bet4, Geranylgeranyl transferase type-2 subunit alpha in Schizosaccharomyces pombe [O94412]

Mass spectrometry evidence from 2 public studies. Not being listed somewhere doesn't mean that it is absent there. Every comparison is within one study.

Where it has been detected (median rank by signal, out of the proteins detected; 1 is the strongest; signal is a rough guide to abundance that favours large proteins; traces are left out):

* cultured cells	#1900 of 3600 (1 study)

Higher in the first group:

* phosphate-free medium for 12 h vs before starvation [Schizosaccharomyces pombe whole-cell lysates]: 1.4-fold
* phosphate-free medium for 24 h vs before starvation [Schizosaccharomyces pombe whole-cell lysates]: 1.5-fold